Protein composition of abdominal subcutaneous white adipose tissue from adult women (1 to 327 of 3933)

Abdominal subcutaneous fat from adult women was analysed, and the tissue proteome was measured by label-free data-independent mass spectrometry. This depot is the body's largest fat store, and its adipocytes release fatty acids and glycerol by breaking down stored triglyceride (lipolysis), a process regulated by catecholamines.

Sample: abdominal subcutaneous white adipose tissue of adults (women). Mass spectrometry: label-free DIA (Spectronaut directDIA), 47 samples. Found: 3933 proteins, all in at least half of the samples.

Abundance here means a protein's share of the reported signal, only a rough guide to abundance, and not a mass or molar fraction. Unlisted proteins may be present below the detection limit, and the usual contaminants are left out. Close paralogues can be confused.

Hemoglobin subunit beta (HBB) [P68871]: 14%; Hemoglobin subunit alpha (HBA1) [P69905]: 9.3%; Amine oxidase [copper-containing] 3 (AOC3) [Q16853]: 4.7%; Actin, cytoplasmic 1 (ACTB/ACTG1) [P60709]: 3.4%; Histone H4 (H4C1) [P62805]: 2.6%; EH domain-containing protein 2 (EHD2) [Q9NZN4]: 1.8%; Annexin A2 (ANXA2) [P07355]: 1.5%; Annexin A5 (ANXA5) [P08758]: 1.5%; Perilipin-1 (PLIN1) [O60240]: 1.4%; Caveolae-associated protein 1 (CAVIN1) [Q6NZI2]: 1.3%; Albumin (ALB) [P02768]: 0.98%; Fatty acid-binding protein, adipocyte (FABP4) [P15090]: 0.93%; Collagen alpha-3(VI) chain (COL6A3) [P12111]: 0.82%; Apolipoprotein A-I (APOA1) [P02647]: 0.71%; Fibrinogen beta chain (FGB) [P02675]: 0.65%; Carbonic anhydrase 1 (CA1) [P00915]: 0.63%; ATP synthase F(1) complex subunit beta, mitochondrial (ATP5F1B) [P06576]: 0.56%; Peroxiredoxin-6 (PRDX6) [P30041]: 0.54%; Lumican (LUM) [P51884]: 0.54%; Flavin reductase (NADPH) (BLVRB) [P30043]: 0.51%; Isoform of Q96Q06, Perilipin-4 (PLIN4) [A0A0J9YXN7]: 0.5%; Tubulin beta-4B chain (TUBB4B) [P68371]: 0.47%; Vimentin (VIM) [P08670]: 0.42%; Mimecan (OGN) [P20774]: 0.37%.
Glycerol-3-phosphate dehydrogenase [NAD(+)], cytoplasmic (GPD1) [P21695]: 0.37%; Collagen alpha-2(VI) chain (COL6A2) [P12110]: 0.37%; Spectrin alpha chain, non-erythrocytic 1 (SPTAN1) [Q13813]: 0.35%; Platelet factor 4 (PF4) [P02776]: 0.35%; Immunoglobulin heavy constant gamma 1 (IGHG1) [P01857]: 0.35%; Basement membrane-specific heparan sulfate proteoglycan core protein (HSPG2) [P98160]: 0.34%; Prolargin (PRELP) [P51888]: 0.34%; Caveolae-associated protein 3 (CAVIN3) [Q969G5]: 0.32%; Radixin (RDX) [P35241]: 0.31%; Isocitrate dehydrogenase [NADP] cytoplasmic (IDH1) [O75874]: 0.3%; Fibrinogen alpha chain (FGA) [P02671]: 0.3%; Nidogen-1 (NID1) [P14543]: 0.29%; Filamin-A (FLNA) [P21333]: 0.29%; L-lactate dehydrogenase B chain (LDHB) [P07195]: 0.29%; Unconventional myosin-Ic (MYO1C) [O00159]: 0.28%; 14-3-3 protein zeta/delta (YWHAZ) [P63104]: 0.27%; Isoform of Q99877, Histone H2B (H2BC15) [U3KQK0]: 0.27%; Methanethiol oxidase (SELENBP1) [Q13228]: 0.26%; Fatty acid synthase (FASN) [P49327]: 0.26%; Citrate synthase, mitochondrial (CS) [O75390]: 0.26%; ATP synthase F(1) complex subunit alpha, mitochondrial (ATP5F1A) [P25705]: 0.25%; Hemoglobin subunit delta (HBD) [P02042]: 0.24%; Protein S100-A10 (S100A10) [P60903]: 0.24%; Collagen alpha-2(I) chain (COL1A2) [P08123]: 0.24%.
Alpha-1-antitrypsin (SERPINA1) [P01009]: 0.22%; NADH-cytochrome b5 reductase 3 (CYB5R3) [P00387]: 0.22%; Prelamin-A/C (LMNA) [P02545]: 0.21%; Four and a half LIM domains protein 1 (FHL1) [Q13642]: 0.21%; Elongation factor 1-alpha 1 (EEF1A1) [P68104]: 0.2%; Collagen alpha-1(XVIII) chain (COL18A1) [P39060]: 0.2%; Laminin subunit alpha-4 (LAMA4) [Q16363]: 0.2%; EH domain-containing protein 4 (EHD4) [Q9H223]: 0.2%; 14-3-3 protein gamma (YWHAG) [P61981]: 0.19%; Amine oxidase [flavin-containing] A (MAOA) [P21397]: 0.19%; Isoform of P0CG47, Polyubiquitin-B (UBB) [B4DV12]: 0.19%; Aldo-keto reductase family 1 member C2 (AKR1C2) [P52895]: 0.19%; Talin-1 (TLN1) [Q9Y490]: 0.19%; Aldehyde dehydrogenase, mitochondrial (ALDH2) [P05091]: 0.18%; Isoform of Q9HBL0, Tensin-1 (TNS1) [A0A2R8Y4T1]: 0.18%; Collagen alpha-1(I) chain (COL1A1) [P02452]: 0.18%; Scaffold protein ILK (ILK) [Q13418]: 0.18%; Serotransferrin (TF) [P02787]: 0.18%; 10 kDa heat shock protein, mitochondrial (HSPE1) [P61604]: 0.18%; Myosin-9 (MYH9) [P35579]: 0.17%; Neutral alpha-glucosidase AB (GANAB) [Q14697]: 0.17%; Malate dehydrogenase, mitochondrial (MDH2) [P40926]: 0.17%; Laminin subunit beta-2 (LAMB2) [P55268]: 0.17%; Annexin A1 (ANXA1) [P04083]: 0.16%.
Galectin-1 (LGALS1) [P09382]: 0.16%; Peroxiredoxin-like 2A (PRXL2A) [Q9BRX8]: 0.16%; Triosephosphate isomerase (TPI1) [P60174]: 0.16%; Serpin H1 (SERPINH1) [P50454]: 0.16%; UAP56-interacting factor (FYTTD1) [Q96QD9]: 0.15%; Macrophage migration inhibitory factor (MIF) [P14174]: 0.15%; L-lactate dehydrogenase A chain (LDHA) [P00338]: 0.15%; Cytoplasmic aconitate hydratase (ACO1) [P21399]: 0.14%; Alpha-crystallin B chain (CRYAB) [P02511]: 0.14%; Heat shock 70 kDa protein 1A (HSPA1A/HSPA1B) [P0DMV8]: 0.14%; 6-phosphogluconate dehydrogenase, decarboxylating (PGD) [P52209]: 0.14%; 14-3-3 protein epsilon (YWHAE) [P62258]: 0.14%; Spectrin beta chain, non-erythrocytic 1 (SPTBN1) [Q01082]: 0.14%; Eukaryotic translation initiation factor 5A-1 (EIF5A) [P63241]: 0.14%; Transketolase (TKT) [P29401]: 0.14%; Aspartate--tRNA ligase, mitochondrial (DARS2) [Q6PI48]: 0.14%; Laminin subunit gamma-1 (LAMC1) [P11047]: 0.13%; Heat shock cognate 71 kDa protein (HSPA8) [P11142]: 0.13%; Nidogen-2 (NID2) [Q14112]: 0.13%; cAMP-dependent protein kinase type II-beta regulatory subunit (PRKAR2B) [P31323]: 0.13%; Translocator protein (TSPO) [P30536]: 0.13%; Heat shock protein HSP 90-alpha (HSP90AA1) [P07900]: 0.13%; Collagen alpha-1(VI) chain (COL6A1) [P12109]: 0.13%; Alpha-actinin-1 (ACTN1) [P12814]: 0.13%.
Enoyl-CoA hydratase, mitochondrial (ECHS1) [P30084]: 0.12%; Alpha-2-macroglobulin (A2M) [P01023]: 0.12%; Endoplasmin (HSP90B1) [P14625]: 0.12%; Cytochrome b-c1 complex subunit 2, mitochondrial (UQCRC2) [P22695]: 0.12%; Superoxide dismutase [Cu-Zn] (SOD1) [P00441]: 0.12%; C-1-tetrahydrofolate synthase, cytoplasmic (MTHFD1) [P11586]: 0.12%; Heat shock protein beta-1 (HSPB1) [P04792]: 0.12%; Long-chain-fatty-acid--CoA ligase 1 (ACSL1) [P33121]: 0.12%; Peptidyl-prolyl cis-trans isomerase A (PPIA) [P62937]: 0.12%; Malate dehydrogenase, cytoplasmic (MDH1) [P40925]: 0.12%; Collagen alpha-1(XV) chain (COL15A1) [P39059]: 0.11%; Liver carboxylesterase 1 (CES1) [P23141]: 0.11%; Alpha-1-acid glycoprotein 1 (ORM1) [P02763]: 0.11%; Ras-related protein Rap-1b (RAP1B) [P61224]: 0.11%; Gelsolin (GSN) [P06396]: 0.11%; Superoxide dismutase [Mn], mitochondrial (SOD2) [P04179]: 0.11%; Fibrillin-1 (FBN1) [P35555]: 0.11%; Phosphoglycerate kinase 1 (PGK1) [P00558]: 0.11%; Unconventional myosin-IXb (MYO9B) [Q13459]: 0.11%; Transaldolase (TALDO1) [P37837]: 0.11%; Glycogen phosphorylase, brain form (PYGB) [P11216]: 0.1%; Monoglyceride lipase (MGLL) [Q99685]: 0.1%; Histone H1.4 (H1-4) [P10412]: 0.1%; Immunoglobulin kappa variable 4-1 (IGKV4-1) [P06312]: 0.1%.
Caveolae-associated protein 2 (CAVIN2) [O95810]: 0.1%; Guanine nucleotide-binding protein G(I)/G(S)/G(T) subunit beta-1 (GNB1) [P62873]: 0.1%; Clathrin heavy chain 1 (CLTC) [Q00610]: 0.099%; Isoform of P13693, TCTP domain-containing protein (TPT1) [A0A0B4J2C3]: 0.099%; UTP--glucose-1-phosphate uridylyltransferase (UGP2) [Q16851]: 0.098%; Talin-2 (TLN2) [Q9Y4G6]: 0.097%; Caveolin-1 (CAV1) [Q03135]: 0.096%; Tropomyosin alpha-4 chain (TPM4) [P67936]: 0.096%; Glucose-6-phosphate isomerase (GPI) [P06744]: 0.095%; ATP synthase F(1) complex subunit gamma, mitochondrial (ATP5F1C) [P36542]: 0.094%; Neuroblast differentiation-associated protein AHNAK (AHNAK) [Q09666]: 0.094%; Acyl-coenzyme A thioesterase 1 (ACOT1) [Q86TX2]: 0.094%; Peroxiredoxin-1 (PRDX1) [Q06830]: 0.093%; Transthyretin (TTR) [P02766]: 0.092%; Nucleoside diphosphate kinase B (NME2) [P22392]: 0.089%; Catalase (CAT) [P04040]: 0.089%; Ras-related protein Rab-7a (RAB7A) [P51149]: 0.088%; Heat shock protein beta-6 (HSPB6) [O14558]: 0.088%; Platelet glycoprotein 4 (CD36) [P16671]: 0.088%; Protein disulfide-isomerase (P4HB) [P07237]: 0.086%; 3-ketoacyl-CoA thiolase, mitochondrial (ACAA2) [P42765]: 0.086%; Platelet-activating factor acetylhydrolase IB subunit alpha2 (PAFAH1B2) [P68402]: 0.086%; Peroxiredoxin-2 (PRDX2) [P32119]: 0.086%; Rab GDP dissociation inhibitor beta (GDI2) [P50395]: 0.086%.
Band 3 anion transport protein (SLC4A1) [P02730]: 0.085%; 60 kDa heat shock protein, mitochondrial (HSPD1) [P10809]: 0.085%; Immunoglobulin heavy constant mu (IGHM) [P01871]: 0.085%; Transgelin (TAGLN) [Q01995]: 0.084%; Beta-actin-like protein 2 (ACTBL2) [Q562R1]: 0.084%; Actin, aortic smooth muscle (ACTA2) [P62736]: 0.083%; Peroxiredoxin-5, mitochondrial (PRDX5) [P30044]: 0.082%; Solute carrier family 25 member 3 (SLC25A3) [Q00325]: 0.08%; Small COPII coat GTPase SAR1A (SAR1A) [Q9NR31]: 0.079%; Heterogeneous nuclear ribonucleoprotein D0 (HNRNPD) [Q14103]: 0.078%; Vinculin (VCL) [P18206]: 0.076%; Hormone-sensitive lipase (LIPE) [Q05469]: 0.076%; Hydroxyacyl-coenzyme A dehydrogenase, mitochondrial (HADH) [Q16836]: 0.075%; D-3-phosphoglycerate dehydrogenase (PHGDH) [O43175]: 0.075%; Mast cell carboxypeptidase A (CPA3) [P15088]: 0.074%; D-dopachrome decarboxylase (DDT) [P30046]: 0.074%; Extracellular superoxide dismutase [Cu-Zn] (SOD3) [P08294]: 0.073%; Histone H2A type 1-B/E (H2AC4/H2AC7/H2AC25) [P04908]: 0.073%; Spectrin beta chain, erythrocytic (SPTB) [P11277]: 0.073%; Hemoglobin subunit epsilon (HBE1) [P02100]: 0.073%; NADPH--cytochrome P450 reductase (POR) [P16435]: 0.072%; Phosphoglycerate mutase 1 (PGAM1) [P18669]: 0.071%; Tubulin alpha-1B chain (TUBA1B) [P68363]: 0.07%; Alpha-1B-glycoprotein (A1BG) [P04217]: 0.07%.
Aspartyl/asparaginyl beta-hydroxylase (ASPH) [Q12797]: 0.069%; Glyceraldehyde-3-phosphate dehydrogenase (GAPDH) [P04406]: 0.069%; Reticulon-3 (RTN3) [O95197]: 0.069%; ADP/ATP translocase 1 (SLC25A4) [P12235]: 0.069%; Spectrin alpha chain, erythrocytic 1 (SPTA1) [P02549]: 0.069%; Fermitin family homolog 2 (FERMT2) [Q96AC1]: 0.069%; Purine nucleoside phosphorylase (PNP) [P00491]: 0.068%; Cytochrome c oxidase subunit 4 isoform 1, mitochondrial (COX4I1) [P13073]: 0.067%; Glutathione S-transferase omega-1 (GSTO1) [P78417]: 0.066%; F-actin-capping protein subunit alpha-2 (CAPZA2) [P47755]: 0.066%; Calretinin (CALB2) [P22676]: 0.065%; EH domain-containing protein 1 (EHD1) [Q9H4M9]: 0.065%; 1,4-alpha-glucan-branching enzyme (GBE1) [Q04446]: 0.065%; Calmin (CLMN) [Q96JQ2]: 0.064%; Epoxide hydrolase 1 (EPHX1) [P07099]: 0.064%; ADP-ribosylation factor 4 (ARF4) [P18085]: 0.064%; Protein S100-A4 (S100A4) [P26447]: 0.063%; Tubulin beta-2A chain (TUBB2A) [Q13885]: 0.063%; Heat shock protein HSP 90-beta (HSP90AB1) [P08238]: 0.063%; Guanine nucleotide-binding protein G(I)/G(S)/G(O) subunit gamma-2 (GNG2) [P59768]: 0.063%; Protein disulfide-isomerase A3 (PDIA3) [P30101]: 0.063%; Prolow-density lipoprotein receptor-related protein 1 (LRP1) [Q07954]: 0.063%; Fructose-bisphosphate aldolase C (ALDOC) [P09972]: 0.063%; Galectin-3 (LGALS3) [P17931]: 0.062%.
Carbonic anhydrase 2 (CA2) [P00918]: 0.062%; Thioredoxin-dependent peroxide reductase, mitochondrial (PRDX3) [P30048]: 0.061%; Serine/threonine-protein kinase MRCK alpha (CDC42BPA) [Q5VT25]: 0.061%; Biliverdin reductase A (BLVRA) [P53004]: 0.06%; Thioredoxin domain-containing protein 5 (TXNDC5) [Q8NBS9]: 0.06%; Mitochondrial carrier homolog 2 (MTCH2) [Q9Y6C9]: 0.06%; Isoform of P01877, Immunoglobulin heavy constant alpha 2 (IGHA2) [A0A0G2JMB2]: 0.06%; Transmembrane protein 43 (TMEM43) [Q9BTV4]: 0.059%; Fumarate hydratase, mitochondrial (FH) [P07954]: 0.059%; Ras-related protein Rab-11B (RAB11B) [Q15907]: 0.059%; Haptoglobin (HP) [P00738]: 0.058%; Unconventional myosin-VIIa (MYO7A) [Q13402]: 0.057%; Annexin A6 (ANXA6) [P08133]: 0.057%; Ras GTPase-activating-like protein IQGAP1 (IQGAP1) [P46940]: 0.056%; Collagen alpha-2(IV) chain (COL4A2) [P08572]: 0.056%; All-trans-retinol dehydrogenase [NAD(+)] ADH1B (ADH1B) [P00325]: 0.056%; Delta-1-pyrroline-5-carboxylate dehydrogenase, mitochondrial (ALDH4A1) [P30038]: 0.055%; Proteasome subunit beta type-2 (PSMB2) [P49721]: 0.055%; Immunoglobulin kappa constant (IGKC) [P01834]: 0.055%; Small ribosomal subunit protein uS4 (RPS9) [P46781]: 0.055%; Integrin beta-1 (ITGB1) [P05556]: 0.055%; ATP synthase peripheral stalk subunit OSCP, mitochondrial (ATP5PO) [P48047]: 0.054%; Hemoglobin subunit gamma-1 (HBG1) [P69891]: 0.053%; Rho GDP-dissociation inhibitor 1 (ARHGDIA) [P52565]: 0.053%.
Adenylate kinase isoenzyme 1 (AK1) [P00568]: 0.052%; 2,4-dienoyl-CoA reductase [(3E)-enoyl-CoA-producing], mitochondrial (DECR1) [Q16698]: 0.052%; Acetyl-CoA acetyltransferase, mitochondrial (ACAT1) [P24752]: 0.052%; Fibrinogen gamma chain (FGG) [P02679]: 0.051%; Pyruvate carboxylase, mitochondrial (PC) [P11498]: 0.05%; Ras-related protein Ral-A (RALA) [P11233]: 0.049%; Reticulon-4 (RTN4) [Q9NQC3]: 0.049%; Immunoglobulin heavy constant gamma 2 (IGHG2) [P01859]: 0.048%; Vacuolar protein sorting-associated protein 29 (VPS29) [Q9UBQ0]: 0.048%; Alpha-enolase (ENO1) [P06733]: 0.048%; Thioredoxin (TXN) [P10599]: 0.047%; Fructose-bisphosphate aldolase A (ALDOA) [P04075]: 0.047%; Heterogeneous nuclear ribonucleoprotein L (HNRNPL) [P14866]: 0.047%; Transcription factor PU.1 (SPI1) [P17947]: 0.047%; Multiple coagulation factor deficiency protein 2 (MCFD2) [Q8NI22]: 0.046%; Non-selective voltage-gated ion channel VDAC2 (VDAC2) [P45880]: 0.046%; Tricarboxylate transport protein, mitochondrial (SLC25A1) [P53007]: 0.046%; Vesicle-associated membrane protein-associated protein A (VAPA) [Q9P0L0]: 0.046%; Transgelin-2 (TAGLN2) [P37802]: 0.046%; Ras-related protein Rab-5C (RAB5C) [P51148]: 0.046%; Histamine N-methyltransferase (HNMT) [P50135]: 0.045%; Plectin (PLEC) [Q15149]: 0.045%; Glutathione peroxidase 1 (GPX1) [P07203]: 0.045%; Utrophin (UTRN) [P46939]: 0.045%.
Ribonuclease inhibitor (RNH1) [P13489]: 0.045%; Alcohol dehydrogenase class-3 (ADH5) [P11766]: 0.045%; S-formylglutathione hydrolase (ESD) [P10768]: 0.044%; Adipocyte plasma membrane-associated protein (APMAP) [Q9HDC9]: 0.044%; Cytochrome c oxidase subunit 6C (COX6C) [P09669]: 0.044%; Adenosine 5'-monophosphoramidase HINT1 (HINT1) [P49773]: 0.044%; ATPase GET3 (GET3) [O43681]: 0.043%; Rho GDP-dissociation inhibitor 2 (ARHGDIB) [P52566]: 0.043%; PDZ and LIM domain protein 5 (PDLIM5) [Q96HC4]: 0.043%; Very long-chain specific acyl-CoA dehydrogenase, mitochondrial (ACADVL) [P49748]: 0.043%; Annexin A3 (ANXA3) [P12429]: 0.043%; Aflatoxin B1 aldehyde reductase member 2 (AKR7A2) [O43488]: 0.043%; NADH dehydrogenase [ubiquinone] iron-sulfur protein 8, mitochondrial (NDUFS8) [O00217]: 0.042%; Elongation factor 1-delta (EEF1D) [P29692]: 0.042%; Cytosol aminopeptidase (LAP3) [P28838]: 0.042%; Pyridoxal kinase (PDXK) [O00764]: 0.042%; Phosphoglucomutase-1 (PGM1) [P36871]: 0.042%; Protein PALS2 (PALS2) [Q9NZW5]: 0.042%; Apolipoprotein C-III (APOC3) [P02656]: 0.041%; Complement C3 (C3) [P01024]: 0.041%; Large ribosomal subunit protein uL11 (RPL12) [P30050]: 0.041%; ADP-ribosylation factor 3 (ARF3/ARF1) [P61204]: 0.041%; Dihydrolipoyllysine-residue succinyltransferase component of 2-oxoglutarate dehydrogenase complex, mitochondrial (DLST) [P36957]: 0.04%; Cell surface glycoprotein MUC18 (MCAM) [P43121]: 0.04%.
Membrane-associated progesterone receptor component 2 (PGRMC2) [O15173]: 0.04%; 14-3-3 protein beta/alpha (YWHAB) [P31946]: 0.04%; HLA class II histocompatibility antigen, DRB1 beta chain (HLA-DRB1) [P01911]: 0.04%; Succinate dehydrogenase [ubiquinone] flavoprotein subunit, mitochondrial (SDHA) [P31040]: 0.039%; Endoplasmic reticulum aminopeptidase 1 (ERAP1) [Q9NZ08]: 0.039%; Aldo-keto reductase family 1 member C3 (AKR1C3) [P42330]: 0.039%; Myosin regulatory light chain 12B (MYL12B/MYL12A) [O14950]: 0.039%; Retinaldehyde dehydrogenase 3 (ALDH1A3) [P47895]: 0.038%; Cystatin-B (CSTB) [P04080]: 0.038%; Elongation factor 1-beta (EEF1B2) [P24534]: 0.038%; Acid ceramidase (ASAH1) [Q13510]: 0.038%; Cytoplasmic dynein 1 heavy chain 1 (DYNC1H1) [Q14204]: 0.038%; Thy-1 membrane glycoprotein (THY1) [P04216]: 0.037%; Lipoma-preferred partner (LPP) [Q93052]: 0.037%; Transitional endoplasmic reticulum ATPase (VCP) [P55072]: 0.037%; 2-oxoglutarate dehydrogenase complex component E1 (OGDH) [Q02218]: 0.036%; Glycogen phosphorylase, liver form (PYGL) [P06737]: 0.036%; Annexin A11 (ANXA11) [P50995]: 0.036%; T-complex protein 1 subunit delta (CCT4) [P50991]: 0.036%; Profilin-1 (PFN1) [P07737]: 0.036%; Endoplasmic reticulum chaperone BiP (HSPA5) [P11021]: 0.036%; Clusterin (CLU) [P10909]: 0.036%; Adenine phosphoribosyltransferase (APRT) [P07741]: 0.036%; Desmin (DES) [P17661]: 0.036%.
Septin-11 (SEPTIN11) [Q9NVA2]: 0.036%; Beta-2-syntrophin (SNTB2) [Q13425]: 0.036%; Succinate--CoA ligase [ADP/GDP-forming] subunit alpha, mitochondrial (SUCLG1) [P53597]: 0.036%; Alpha-2-HS-glycoprotein (AHSG) [P02765]: 0.036%; POTE ankyrin domain family member F (POTEF) [A5A3E0]: 0.036%; Ras-related protein Rab-10 (RAB10) [P61026]: 0.036%; Actin-related protein 2 (ACTR2) [P61160]: 0.035%; Cathepsin D (CTSD) [P07339]: 0.035%; Blood group Rh(CE) polypeptide (RHCE) [P18577]: 0.035%; Aconitate hydratase, mitochondrial (ACO2) [Q99798]: 0.035%; Sorcin (SRI) [P30626]: 0.035%; Small ribosomal subunit protein uS13 (RPS18) [P62269]: 0.035%; Glutamate dehydrogenase 1, mitochondrial (GLUD1) [P00367]: 0.035%; Prenylcysteine oxidase 1 (PCYOX1) [Q9UHG3]: 0.035%; Prohibitin 1 (PHB1) [P35232]: 0.035%; Parkinson disease protein 7 (PARK7) [Q99497]: 0.034%; Acetyl-CoA carboxylase 2 (ACACB) [O00763]: 0.034%; Integrin alpha-7 (ITGA7) [Q13683]: 0.034%; Apolipoprotein A-IV (APOA4) [P06727]: 0.034%; Carboxypeptidase M (CPM) [P14384]: 0.034%; Serpin B6 (SERPINB6) [P35237]: 0.034%; Protein FAM162A (FAM162A) [Q96A26]: 0.034%; Elongation factor 2 (EEF2) [P13639]: 0.034%; Short-chain specific acyl-CoA dehydrogenase, mitochondrial (ACADS) [P16219]: 0.034%.
Dihydropyrimidinase-related protein 2 (DPYSL2) [Q16555]: 0.034%; Microfibril-associated glycoprotein 4 (MFAP4) [P55083]: 0.033%; Alpha-parvin (PARVA) [Q9NVD7]: 0.033%; Tubulointerstitial nephritis antigen-like (TINAGL1) [Q9GZM7]: 0.033%; Cytochrome b5 type B (CYB5B) [O43169]: 0.033%; Delta-aminolevulinic acid dehydratase (ALAD) [P13716]: 0.033%; Heterogeneous nuclear ribonucleoproteins A2/B1 (HNRNPA2B1) [P22626]: 0.033%; Plasminogen (PLG) [P00747]: 0.033%; Immunoglobulin lambda-like polypeptide 5 (IGLL5) [B9A064]: 0.033%; ADP/ATP translocase 3 (SLC25A6) [P12236]: 0.033%; Cytochrome c oxidase subunit 6A1, mitochondrial (COX6A1) [P12074]: 0.033%; Tubulin beta chain (TUBB) [P07437]: 0.032%; Alpha-1-antichymotrypsin (SERPINA3) [P01011]: 0.032%; Calnexin (CANX) [P27824]: 0.032%; NADH dehydrogenase [ubiquinone] iron-sulfur protein 2, mitochondrial (NDUFS2) [O75306]: 0.032%.

The hemoglobins are the two most abundant proteins, ahead of any adipocyte protein. Together with carbonic anhydrase 1, albumin, fibrinogen and immunoglobulin, they reflect blood trapped in the tissue rather than fat-cell content. Adipocyte proteins otherwise rank high, including the lipid-droplet coat proteins perilipin-1 and perilipin-4, fatty acid-binding protein 4, the copper amine oxidase AOC3, and caveolae components such as CAVIN1, CAVIN3 and EHD2. Stromal extracellular matrix proteins such as collagen VI, lumican, mimecan and prolargin also appear near the top. Values are shares of the total protein signal, not absolute amounts.